## Danio rerio fubp3 (Far upstream element-binding protein 3)

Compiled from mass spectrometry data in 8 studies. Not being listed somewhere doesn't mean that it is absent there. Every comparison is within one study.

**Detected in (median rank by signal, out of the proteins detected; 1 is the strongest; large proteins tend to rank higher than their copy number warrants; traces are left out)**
- PAC2 cells [rank 370 of 6400 (1 study)]
- liver [rank 480 of 5200 (1 study)]
- larva [rank 820 of 6000 (1 study)]
- embryo [rank 1100 of 4600 (2 studies, 800 to 1400)]
- atrium [rank 1500 of 5300 (1 study)]
- ventricle [rank 1500 of 5000 (1 study)]
- eye [rank 1500 of 2700 (1 study)]
- sperm [rank 3100 of 4700 (1 study)]